**Kelch-like protein 21 (KLHL21), Homo sapiens**

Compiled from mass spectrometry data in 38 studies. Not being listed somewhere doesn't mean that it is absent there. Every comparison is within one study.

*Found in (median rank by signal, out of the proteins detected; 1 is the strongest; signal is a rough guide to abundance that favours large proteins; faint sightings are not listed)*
- skeletal muscle fibers  no. 1100 of 3200 (1 study)
- thoracic aorta  no. 3700 of 6800 (1 study)
- IMR-90 cells  no. 4100 of 7500 (1 study)
- heart left ventricle  no. 4100 of 6800 (2 studies, 3000 to 5200)
- organotypic epidermis  no. 4200 of 6700 (1 study)
- cardiac organoids  no. 4300 of 6600 (1 study)
- SK-MEL-28 cells  no. 5700 of 11000 (1 study)
- MIA PaCa-2 cells  no. 5300 of 8600 (1 study)
- mesangial cells  no. 4700 of 6800 (1 study)
- RKO cells  no. 5100 of 7400 (1 study)
- HEK293 Flp-In cells  no. 5500 of 8400 (1 study)
- HCT116 cells  no. 6300 of 11000 (1 study)
- 1321N1 cells  no. 6500 of 11000 (1 study)
- kidney tubular epithelial cells  no. 6100 of 9200 (1 study)
- Huh7 cells  no. 6900 of 11000 (1 study)

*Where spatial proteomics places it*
- cytosol, including cytoskeleton  HCC827 cells

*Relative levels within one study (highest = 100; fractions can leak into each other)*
- CAL-51 cells 100, HCC38 cells 83, HCC1143 cells 68, SUM149PT cells 52, down to BT-20 cells 40
- BT-549 cells 100, HCC2157 cells 86, MDA-MB-231 cells 57, HCC1937 cells 50, down to SUM185PE cells 35

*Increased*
- human A375 melanoma cells | CR-1-31-B (10 nM, 36 h) vs DMSO | quantified only in A375 CR-1-31-B (n=4)
- cultured human cells | covalent PIN1 inhibitor CL41 vs DMSO | 1.5x (n=2)
- human HCT116 cells with auxin-inducible degron-tagged UPF1 | auxin-induced UPF1 depletion (15 h) vs DMSO | 1.5x (n=5)
- human HCT116 cells with auxin-inducible degron-tagged UPF1 | auxin-induced UPF1 depletion (24 h) vs DMSO | 1.9x (n=4)
- human HEK293T cells | MLN4924 (2 µM, 24 h) vs DMSO | 3.1x (n=3)
- human HepG2 hepatoma cells | acetaminophen vs DMSO vehicle | 2.8x (n=3)
- human embryonic stem cell-derived skeletal muscle myotubes (GENEA016 line) differentiated in culture | follistatin vs untreated | 1.5x (n=3)
- human HFFF-TERT fibroblasts | MG132 (from 2 h after infection) vs no MG132, in vaccinia virus infection at 12 h | 2.8x (n=3)
- human HT-1080 fibrosarcoma cells | elesclomol with CuCl2 vs vehicle (DMSO) | 7.9x (n=3)
- human HT-1080 fibrosarcoma cells | RSL3 vs vehicle (DMSO) | 1.6x (n=3)
- human IMR90 lung fibroblasts | 8 uM Bortezomib (4 h) vs untreated, proliferative cells | 1.9x (n=4)
- human IMR90 lung fibroblasts | 8 uM Bortezomib (4 h) vs untreated, senescent cells | 2x (n=4)
- H9 human embryonic stem cells differentiating into induced neurons by NGN2 induction | day 1 vs day 0 of neuronal differentiation | 1.3x (n=2)
- human iPSC-derived cardiomyocytes | day 60 vs day 5 of maturation, wild type | 8x (n=3)
- human iPSC-derived cardiomyocytes | day 60 vs day 5 of maturation, cTnC D65A mutant | 6.2x (n=3)
- human JMSU1 bladder cancer cells | erdafitinib-resistant vs parental | 2.6x (n=3)
- human PaTu-8988T pancreatic cancer cells | 5 uM brequinar (24 h) vs DMSO | 1.6x (n=3)
- human U251 glioblastoma cells under continuous temozolomide treatment | temozolomide for 6 days vs untreated | 1.9x (n=5)
- human VL-17A cells (HepG2 derivative overexpressing alcohol dehydrogenase and CYP2E1) | 100 mM ethanol for 48 h vs untreated | 3.5x (n=5)

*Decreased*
- human A431 epidermoid carcinoma cells | gefitinib (48 h) vs untreated, both with control siRNA | 1.3x (n=3)
- human A549 lung epithelial cells | A. baumannii outer membrane vesicles (100 μg/ml, 3 h) vs PBS | 2.3x (n=5)
- human HEK cells with inducible His-tagged AFG3L2 | doxycycline-induced AFG3L2 E408Q vs uninduced (DMSO) | 1.9x (n=5)
- human HEK cells with inducible His-tagged SPG7 | doxycycline-induced SPG7 E409Q vs uninduced (DMSO) | 2.1x (n=5)
- proliferative early-passage human IMR90 lung fibroblasts | serum starvation (0.01% FBS, 1 day) vs complete medium | 1.7x (n=3)
- H9 human embryonic stem cells differentiating into induced neurons by NGN2 induction | day 6 vs day 0 of neuronal differentiation | 1.7x (n=2)
- H9 human embryonic stem cells differentiating into induced neurons by NGN2 induction | day 8 vs day 0 of neuronal differentiation | 1.4x (n=2)
- H9 human embryonic stem cells differentiating into induced neurons by NGN2 induction | day 10 vs day 0 of neuronal differentiation | 2x (n=2)
- H9 human embryonic stem cells differentiating into induced neurons by NGN2 induction | day 12 vs day 0 of neuronal differentiation | 2.5x (n=2)
- human induced pluripotent stem cells 201B7 vs human dermal fibroblasts HDF1388 in culture | iPSC 201B7 vs parental dermal fibroblasts | quantified only in Fibroblasts (n=3)
- human NB1 neuroblastoma cells | ALKAL2 with lorlatinib vs ALKAL2 alone, 24 h | 1.4x (n=2)
- human SH-SY5Y neuroblastoma cells | differentiation for 10 days vs undifferentiated, wild type | 1.9x (n=3)
- human UM-Chor1 chordoma cells expressing Cas9 | TBXT-inhibiting DARPin D4 vs control DARPin E3_5, both with IGFBP3 knockout | 1.7x (n=3)

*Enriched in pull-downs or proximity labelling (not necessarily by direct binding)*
- streptavidin pull-downs from human cells with doxycycline-induced NRAS Q61R expression after 14 days of senescence induction | 673A-MA probe pull-down vs DMSO no-probe control | quantified only in 673A-MA probe (n=4)